**GT-3B Trihelix transcription factor GT-3b in Arabidopsis thaliana [O80450]**

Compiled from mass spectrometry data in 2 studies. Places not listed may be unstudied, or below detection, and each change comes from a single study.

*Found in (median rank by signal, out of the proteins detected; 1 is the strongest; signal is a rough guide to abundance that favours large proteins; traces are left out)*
cultured cells [#2100 of 3500 (1 study)]
cell suspension culture [#3300 of 4800 (1 study)]

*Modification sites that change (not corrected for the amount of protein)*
S155 phosphorylation (O80450): Arabidopsis thaliana suspension cell cultures; phosphate vs phosphate-starved: 3.6× lower (n=4)
S156 phosphorylation (O80450): Arabidopsis thaliana suspension cell cultures; phosphate vs phosphate-starved: 3.5× lower (n=4)